mre11a – Double-strand break repair protein in Danio rerio

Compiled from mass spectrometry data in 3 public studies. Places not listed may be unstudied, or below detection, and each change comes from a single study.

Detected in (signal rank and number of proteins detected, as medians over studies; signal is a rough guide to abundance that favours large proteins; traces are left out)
* sperm — #1400 of 4700 (1 study)
* PAC2 cells — #2900 of 6400 (1 study)
* liver — #3700 of 5200 (1 study)

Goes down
* day 28 (late stationary phase) vs day 4 (early exponential phase) — zebrafish PAC2 embryonic cell line cultured cells — 1.6× (n=3)